**TIP41-like protein (tiprl), Danio rerio**

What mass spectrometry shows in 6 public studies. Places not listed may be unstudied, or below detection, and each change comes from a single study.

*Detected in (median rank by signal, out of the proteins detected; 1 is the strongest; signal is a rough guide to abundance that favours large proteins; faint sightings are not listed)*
embryo [no. 1400 of 3800 (1 study)]
sperm [no. 2100 of 4700 (1 study)]
atrium [no. 2800 of 5300 (1 study)]
liver [no. 2800 of 5200 (1 study)]
ventricle [no. 3000 of 5000 (1 study)]
larval trunk [no. 3400 of 5700 (1 study)]
PAC2 cells [no. 3600 of 6400 (1 study)]